Title: Mus musculus RING finger protein 214 (Rnf214)

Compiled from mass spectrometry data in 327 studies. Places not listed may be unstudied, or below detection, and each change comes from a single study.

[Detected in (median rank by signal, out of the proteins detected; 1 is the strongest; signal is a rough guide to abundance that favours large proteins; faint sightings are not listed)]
  midbrain	rank 760 of 5100 (1 study)
  embryo head	rank 960 of 7400 (1 study)
  embryonic cerebral cortex	rank 990 of 6200 (2 studies, 440 to 1500)
  thalamus	rank 1300 of 8800 (1 study)
  cortical neurons (Mus musculus with West Nile virus)	rank 980 of 4800 (1 study)
  primary neurons	rank 1400 of 9200 (1 study)
  striatum	rank 1100 of 5700 (7 studies, 770 to 2300)
  cultured hippocampal neurons	rank 1100 of 4400 (1 study)
  frontal cortex	rank 1300 of 5400 (2 studies, 760 to 1800)
  olfactory bulb	rank 1300 of 5200 (2 studies, 820 to 1800)
  hypothalamus	rank 1500 of 6200 (6 studies, 720 to 2500)
  anterior presomitic mesoderm	rank 1700 of 7500 (1 study)
  mast cells	rank 1800 of 6600 (1 study)
  hippocampal CA pyramidal cell layer	rank 1400 of 3800 (1 study)
  E0771 cells	rank 1800 of 6000 (1 study)
  brain	rank 1700 of 5800 (35 studies, middle half 1400 to 2300)
  prefrontal cortex	rank 1700 of 5600 (4 studies, 770 to 1800)
  cerebral cortex	rank 1700 of 5600 (12 studies, middle half 1500 to 2300)
  inhibitory forebrain neurons	rank 1400 of 3800 (1 study)
  cortex	rank 1500 of 4200 (3 studies, 800 to 2200)
  posterior presomitic mesoderm	rank 2000 of 7400 (1 study)
  forebrain excitatory neurons	rank 1700 of 4700 (1 study)
  neocortex	rank 1900 of 5100 (1 study)
  dentate gyrus granule cell layer	rank 1600 of 3700 (1 study)
  somites	rank 2300 of 7500 (1 study)
  B16-F10 cells	rank 2300 of 7400 (1 study)
  podocytes	rank 2400 of 7400 (1 study)
  hippocampus	rank 1900 of 4500 (31 studies, middle half 1800 to 2400)
  cortical neurons	rank 2100 of 5500 (7 studies, 550 to 2600)
  hippocampal neurons	rank 2500 of 7300 (2 studies, 2200 to 2700)
  oocytes	rank 2000 of 4700 (2 studies, 1300 to 2700)
  corpus callosum	rank 2100 of 5100 (2 studies, 1200 to 3000)
  spinal cord stem cell cultures	rank 2100 of 4900 (1 study)
  ventral tegmental area	rank 1700 of 3200 (1 study)
  spermatocytes	rank 2500 of 7000 (1 study)
  spinal cord	rank 1800 of 3500 (3 studies, 1800 to 2000)
  astrocytes	rank 2400 of 6200 (1 study)
  ML-1 cells	rank 2600 of 7000 (1 study)
  MIN6 cells	rank 2800 of 8300 (1 study)
  dentate gyrus	rank 2200 of 4700 (1 study)
  neuroblastoma tumor	rank 2900 of 8200 (2 studies, 2400 to 3400)
  cerebellum	rank 2400 of 5700 (8 studies, middle half 1900 to 2900)
  Th2 cells	rank 2800 of 7200 (1 study)
  fibroblasts	rank 2900 of 7900 (1 study)
  brainstem	rank 2400 of 5000 (2 studies, 2200 to 2500)
  small intestine	rank 2400 of 5200 (1 study)
  cortical astrocytes	rank 2700 of 6500 (1 study)
  KP-1 cells	rank 2100 of 3600 (1 study)
  KPK cells	rank 2100 of 3700 (1 study)
  dorsal root ganglion	rank 3000 of 7900 (3 studies, 1700 to 4100)
  reticulocytes	rank 1700 of 2500 (1 study)
  cancer-associated fibroblasts	rank 2600 of 5500 (1 study)
  tenocytes	rank 2700 of 6200 (1 study)
  nucleus accumbens	rank 2500 of 5400 (1 study)
  sciatic nerve	rank 2900 of 6700 (4 studies, 2600 to 4400)
  glomerulus	rank 2800 of 6200 (2 studies, 2600 to 2900)
  preMegE bone marrow progenitors	rank 2300 of 4200 (1 study)
  head	rank 2700 of 5800 (1 study)
  large intestine	rank 3100 of 7300 (1 study)
  C2C12 myotubes	rank 2200 of 3600 (1 study)
  NSC-34 cells	rank 2900 of 6300 (1 study)
  testis	rank 3400 of 8400 (3 studies, 1400 to 4100)
  bone marrow-derived macrophages	rank 3000 of 6400 (4 studies, 720 to 4400)
  pancreatic epithelial cells	rank 2800 of 5400 (1 study)
  splenic red pulp macrophages	rank 3100 of 6400 (1 study)
  right ventricle	rank 2800 of 5000 (2 studies, 2200 to 3400)
  kidney	rank 3300 of 7100 (8 studies, middle half 3100 to 4900)
  blood progenitor cells	rank 3600 of 8300 (1 study)
  left ventricle	rank 2900 of 5200 (2 studies, 2000 to 3700)
  diaphragm	rank 3100 of 6100 (1 study)
  gonadal adipose tissue	rank 3200 of 6400 (1 study)
  retina	rank 2800 of 4800 (7 studies, 1700 to 3100)
  heart	rank 2800 of 4800 (9 studies, middle half 2400 to 4100)
  glomeruli	rank 4000 of 9700 (1 study)
  cortico-hippocampal neurons	rank 2500 of 3800 (1 study)
  subcutaneous white adipose tissue	rank 3200 of 6100 (1 study)
  cortical GFP-negative cells	rank 2800 of 4700 (1 study)
  embryo	rank 3100 of 5700 (1 study)
  muscle stem cells	rank 3500 of 6900 (1 study)
  bone marrow inflammatory monocytes	rank 3400 of 6700 (1 study)
  forebrain	rank 3600 of 7600 (1 study)
  intestinal crypts	rank 2700 of 4100 (1 study)
  NIH-3T3 cells	rank 3200 of 5700 (3 studies, 1900 to 3900)
  C2C12 cells	rank 3600 of 7200 (1 study)
  lung	rank 3500 of 6500 (12 studies, middle half 3100 to 4100)
  lymph node T cells	rank 3600 of 7000 (1 study)
  pericytes	rank 3000 of 5000 (1 study)
  cortical cultures (Mus musculus with Human alphaherpesvirus 1)	rank 2800 of 4100 (1 study)
  pluripotent stem cells	rank 3600 of 7000 (1 study)
  lung tumor	rank 2900 of 4400 (1 study)
  spermatogonia	rank 3400 of 5900 (2 studies, 3200 to 3600)
  colon	rank 4300 of 9400 (2 studies, 3900 to 4600)
  spleen	rank 4000 of 8300 (5 studies, 3000 to 5400)
  cortical cultures	rank 2900 of 4200 (1 study)
  ovary	rank 3700 of 6900 (2 studies, 3200 to 4100)
  B cells	rank 3700 of 7200 (2 studies, 2800 to 4700)
  embryonic fibroblasts	rank 3700 of 6900 (12 studies, middle half 3000 to 4000)
  immortalized bone marrow-derived macrophages	rank 3000 of 4400 (1 study)
  liver	rank 3600 of 6400 (24 studies, middle half 3000 to 4200)
  MH22a cells	rank 3600 of 6300 (1 study)
  skin fibroblasts	rank 3300 of 5400 (1 study)
  left atrium	rank 3400 of 5500 (1 study)
  pancreatic cancer cells	rank 3800 of 7100 (1 study)
  spinal cord neural stem cells	rank 3400 of 5400 (1 study)
  right atrium	rank 3400 of 5500 (1 study)
  embryonic stem cells	rank 3600 of 5900 (12 studies, middle half 3100 to 4000)
  microglia	rank 3800 of 6700 (4 studies, 2700 to 4500)
  bEnd.3 cells	rank 3500 of 5600 (1 study)
  liver sinusoidal endothelial cells	rank 3800 of 6500 (1 study)
  B16 cells	rank 3500 of 5600 (1 study)
  pancreas	rank 4000 of 7400 (2 studies, 3500 to 4600)
  N9 microglia	rank 3800 of 6300 (1 study)
  LLC cells	rank 3500 of 5500 (1 study)
  late 2-cell embryo	rank 3500 of 5200 (2 studies, 3300 to 3600)
  MII oocytes	rank 3500 of 5200 (2 studies, 3400 to 3600)
  neural retina	rank 3800 of 6200 (2 studies, 2700 to 4900)
  activated splenocytes	rank 3400 of 5000 (1 study)
  cardiac outflow tract	rank 3800 of 6200 (1 study)
  blood myeloid cells	rank 3800 of 6000 (1 study)
  visceral adipose tissue	rank 4600 of 8700 (1 study)
  late 1-cell embryo	rank 3500 of 5200 (2 studies)
  primary myoblasts	rank 3800 of 6000 (1 study)
  subcutaneous adipose tissue	rank 4600 of 8700 (1 study)
  BV-2 cells	rank 3900 of 6200 (3 studies, 3600 to 5000)
  round spermatids	rank 4100 of 7000 (1 study)
  thymus	rank 4400 of 8000 (1 study)
  small cell lung cancer cells	rank 3800 of 5700 (1 study)
  Hepa 1-6 cells	rank 4400 of 7800 (1 study)
  lung adenocarcinoma cells	rank 3700 of 5500 (1 study)
  hepatoma cells	rank 4700 of 8600 (1 study)
  IMG microglial cells	rank 4500 of 8100 (1 study)
  cultured microglia	rank 4200 of 7000 (1 study)
  skeletal muscle	rank 4100 of 6500 (3 studies, 2300 to 4900)
  cytotoxic T cells	rank 4100 of 6600 (1 study)
  kidney glomerulus	rank 4800 of 8800 (1 study)
  stomach	rank 4500 of 7700 (2 studies, 3600 to 5500)
  CD8+ T cells	rank 4300 of 6900 (7 studies, 1800 to 4700)
  LM3 cells	rank 4000 of 5800 (1 study)
  pancreatic islets	rank 4000 of 5900 (3 studies, 3300 to 4800)
  brown adipose tissue	rank 4700 of 7900 (1 study)
  brain endothelial cells	rank 4200 of 6400 (2 studies, 3600 to 4800)
  femur	rank 4200 of 6200 (1 study)
  activated B cells	rank 4700 of 7800 (2 studies, 4500 to 4900)
  lung fibroblasts	rank 4500 of 7100 (1 study)
  T cells	rank 4400 of 6800 (2 studies, 4000 to 4800)
  hematopoietic progenitor cells	rank 4400 of 6600 (1 study)
  thoracic aorta	rank 4800 of 7900 (1 study)
  CD4+ T cells	rank 4600 of 7200 (4 studies, 4100 to 5300)
  forearm bone	rank 4400 of 6400 (1 study)
  bone marrow	rank 4800 of 7600 (2 studies, 4300 to 5300)
  colon epithelial cells	rank 4900 of 7700 (1 study)

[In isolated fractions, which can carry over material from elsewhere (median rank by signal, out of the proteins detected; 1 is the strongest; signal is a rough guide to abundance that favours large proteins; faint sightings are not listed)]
  RAW264.7 cells, phagosomes	rank 320 of 2800 (1 study)
  cerebral cortex, cytosol	rank 670 of 8200 (1 study)
  hippocampus, cytosol	rank 680 of 7800 (1 study)
  hippocampus, synaptic membranes	rank 530 of 2900 (1 study)
  striatum, synaptosomes	rank 920 of 7800 (1 study)
  cerebral cortex, synaptosomes	rank 1100 of 8100 (1 study)
  hippocampus, synaptosomes	rank 1200 of 8100 (1 study)
  cerebellum, synaptic membranes	rank 720 of 3000 (1 study)
  brain, pericentric heterochromatin	rank 800 of 2800 (1 study)
  prefrontal cortex, synaptic membranes	rank 890 of 3100 (1 study)
  cerebral cortex, synaptoneurosomes	rank 1500 of 8600 (1 study)
  bone marrow, cytoplasm	rank 1900 of 8000 (1 study)

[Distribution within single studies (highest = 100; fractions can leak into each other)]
  brain 100, liver 35, kidney 34
  brain 100, liver 44, small intestine 38, heart 38, down to bone marrow 16
  dorsal spinal cord 100, sciatic nerve 59, dorsal root ganglion 49, paw skin 9
  fractions of neural stem cells: cytosol 100, whole 75, nucleus 26

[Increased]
  96 h vs 0 h, in mouse embryonic stem cell-derived gastruloids: 1.5× (n=3)
  LPS (24 h) vs untreated, in MARCKS knockout cells, in immortalized mouse macrophages with CRISPR MARCKS knockout: quantified only in KO LPS 24 h (n=3)
  p38a deletion (4-hydroxytamoxifen) vs ethanol vehicle, in mouse mammary tumour cells with a conditional p38a (Mapk14) allele, SILAC-labelled cultures: 1.6× (n=7)
  24 h 2D culture of primary hepatocytes vs whole liver, in primary hepatocytes isolated from liver of adult male C57BL/6NTac mice and 2D-cultured vs liver of adult male C57BL/6NTac mice: 5.3× (n=8)
  Ube2h conditional knockout (Vav1-Cre) vs wild type, in sorted blood reticulocytes of mice: 1.5× (n=3)
  Maea conditional knockout (Vav1-Cre) vs wild type, in sorted blood reticulocytes of mice: 1.4× (n=2)
  round spermatids vs late diplotene spermatocytes, in sorted male germ cells from mouse testis: 2.8× (n=3)

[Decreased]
  wild-type C. rodentium-attached cells (6 dpi) vs uninfected, in EpCAM+ colonic epithelial cells sorted from distal colon of C57BL/6 mice: 1.8× (n=3)
  CRM12 C. rodentium-attached cells (6 dpi) vs uninfected, in EpCAM+ colonic epithelial cells sorted from distal colon of C57BL/6 mice: 1.7× (n=3)
  day 3 vs day 0 of reprogramming, wild-type, in mouse embryonic fibroblasts and early iPSC colonies during reprogramming with Yamanaka factors: 1.7× (n=3)
  4 weeks vs 1 week of age, in kidney of C57BL/6J mice: 1.6× (n=10)
  450 mOsm/l medium vs 350 mOsm/l control, both at 37 °C, in quiescent primary lung fibroblasts from mice, grown to confluence in culture: 1.4× (n=2)
  osmotic stress (sucrose 450 mosm/L, 24 h) vs control medium, both Bpgm knockdown, in mouse embryonic fibroblast (MEF) cells: quantified only in siBPGM control (n=5)
  4F mini-oocytes (day 21) vs in vivo fully grown oocytes, in oocyte-like cells (mini-oocytes) induced in culture from mouse embryonic stem cells vs fully grown oocytes collected from ovaries of mice: 2.2× (n=3)
  8F mini-oocytes (day 21) vs in vivo fully grown oocytes, in oocyte-like cells (mini-oocytes) induced in culture from mouse embryonic stem cells vs fully grown oocytes collected from ovaries of mice: 2.2× (n=3)
  valinomycin vs vehicle, in mouse NIH-3T3 fibroblasts: 1.8× (n=3)

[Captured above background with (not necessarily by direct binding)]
  astrocyte TurboID pull-down vs tdTomato control pull-down, both PBS-injected, in streptavidin pull-downs of biotinylated proteins from cortex of adult mice with astrocyte-specific AAV expression: 2.7× (n=3)
  TH-Cre;Rosa26-TurboID biotinylated-protein pull-down vs wild-type without TurboID, in streptavidin pull-downs from brainstem of adult mice: quantified only in TurboID mice (n=3)
  PSD95 turboID vs no turboID, in streptavidin pull-downs of biotinylated proteins from mouse cortical neurons: 2.1× (n=2)
  Homer1 intrabody-TurboID vs control TurboID, in biotinylated proteins captured from hippocampal CA1 pyramidal neurons of mice: 3.5× (n=4)
  hydroxylamine-treated vs no-hydroxylamine control, untreated cells, in acyl-biotin exchange pull-downs from immortalized mouse bone marrow-derived macrophages: 9.1× (n=3)
  PSD-targeted TurboID vs no TurboID, in streptavidin pull-downs from somatosensory cortex of Sim1-Cre mice (layer 5 PT neurons): quantified only in Sim1 PSD (n=2)

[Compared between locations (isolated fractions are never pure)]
  isolated brain endothelial cells vs full brain tissue, in Mus musculus: 4.7× lower (n=4)
  dorsal spinal cord vs dorsal root ganglia, in Mus musculus: 2.1× higher (n=6)
  kidney vs brain, in Mus musculus: 3× lower (n=2)
  liver vs brain, in Mus musculus: 2.9× lower (n=2)
  nucleus vs whole cell input, in mouse neural stem cells: 2.8× lower (n=4)
  nucleus vs cytosol, in mouse neural stem cells: 3.6× lower (n=4)

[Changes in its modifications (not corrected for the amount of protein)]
  S150 phosphorylation (Q8BFU3): high KCl (56 mM, 5 min) vs low KCl (5.6 mM, 5 min), in cultured hippocampal neurons from mouse embryos (DIV21): 1.8× higher (n=4)
  S164 phosphorylation (Q8BFU3): high KCl (56 mM, 5 min) vs low KCl (5.6 mM, 5 min), in cultured hippocampal neurons from mouse embryos (DIV21): 1.9× higher (n=4)
  S196 phosphorylation (Q8BFU3): JAK2 V617F vs wild-type JAK2, both untreated, in mouse Ba/F3 pro-B cells expressing JAK2: quantified only in WT untreated (n=4)
  S27 phosphorylation (Q8BFU3): JAK2 V617F vs wild-type JAK2, both untreated, in mouse Ba/F3 pro-B cells expressing JAK2: quantified only in WT untreated (n=4)
  S27 phosphorylation (Q8BFU3): EPO vs untreated, wild-type JAK2, in mouse Ba/F3 pro-B cells expressing JAK2: quantified only in WT untreated (n=4)
  S36 phosphorylation (Q8BFU3): Ybx1 shRNA knockdown vs non-targeting shRNA, in mouse Ba/F3 pro-B cells expressing JAK2 V617F: quantified only in shNT control (n=4)
  S36 phosphorylation (Q8BFU3): etoposide (0.5 µM, 4 h) vs untreated, in mouse embryonic stem cells grown in SILAC medium: 1.7× lower (n=2)
  S48 phosphorylation (Q8BFU3): JAK2 V617F vs wild-type JAK2, both untreated, in mouse Ba/F3 pro-B cells expressing JAK2: 1.6× lower (n=4)
  S500 phosphorylation (Q8BFU3): insulin (100 nM, 10 min) vs no insulin, in dexamethasone-treated cells, in mouse 3T3-L1 adipocytes differentiated in culture: 1.6× higher (n=4)
  S500 phosphorylation (Q8BFU3): ruxolitinib and EPO vs EPO alone, wild-type JAK2, in mouse Ba/F3 pro-B cells expressing JAK2: 2.3× higher (n=4)
  S500 phosphorylation (Q8BFU3): Ybx1 shRNA knockdown vs non-targeting shRNA, in mouse Ba/F3 pro-B cells expressing JAK2 V617F: 2.2× higher (n=4)
  S500 phosphorylation (Q8BFU3): HBSS starvation (1 h) vs fed DMEM, in ULK1-re-expressing cells, in ULK1/ULK2 double knockout mouse embryonic fibroblasts: 1.5× higher (n=5)
  S506 phosphorylation (Q8BFU3): MEK inhibitor vs DMSO, in mouse Ba/F3 pro-B cells expressing JAK2 V617F: quantified only in DMSO (n=4)
  S506 phosphorylation (Q8BFU3): Ybx1 shRNA knockdown vs non-targeting shRNA, in mouse Ba/F3 pro-B cells expressing JAK2 V617F: 1.9× higher (n=4)
  S511 phosphorylation (Q8BFU3): BCNU and auranofin (2 h) vs untreated, both stimulated with insulin, in 3T3-L1 adipocytes differentiated in culture from fibroblasts: 1.9× lower (n=4)
  S511 phosphorylation (Q8BFU3): chronic insulin vs untreated, both insulin-stimulated, in mouse 3T3-L1 adipocytes differentiated in culture: 1.6× higher (n=4)
  S511 phosphorylation (Q8BFU3): ruxolitinib and EPO vs EPO alone, wild-type JAK2, in mouse Ba/F3 pro-B cells expressing JAK2: 1.7× higher (n=4)